PS 22:4_22:6

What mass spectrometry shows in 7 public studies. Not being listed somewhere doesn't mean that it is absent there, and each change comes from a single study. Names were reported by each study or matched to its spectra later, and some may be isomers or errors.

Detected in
- brain (Mus musculus): 2 studies
- basal ganglia (Mus musculus): 2 studies
- cerebellum (Mus musculus): 2 studies
- cerebral cortex (Mus musculus): 2 studies
- hippocampus (Mus musculus): 2 studies
- hypothalamus (Mus musculus): 2 studies
- medulla (Mus musculus): 2 studies
- midbrain (Mus musculus): 2 studies
- olfactory bulb (Mus musculus): 2 studies
- pons (Mus musculus): 2 studies
- thalamus (Mus musculus): 2 studies
- U2OS cells (Homo sapiens): 1 study
- dorsolateral prefrontal cortex (Homo sapiens): 1 study
- eye (Mus musculus): 1 study
- retina (Mus musculus): 1 study

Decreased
- Fads2 knockout vs wild type [brain of 8-10 week old male C57BL/6J mice]: 1.6x (n=3)
- Fads2 knockout vs wild type [eye of 8-10 week old male C57BL/6J mice]: 3.5x (n=3)
- dimerizer (24 h) vs untreated [human U2OS osteosarcoma cells expressing Dmr-PERK]: 2.3x (n=3)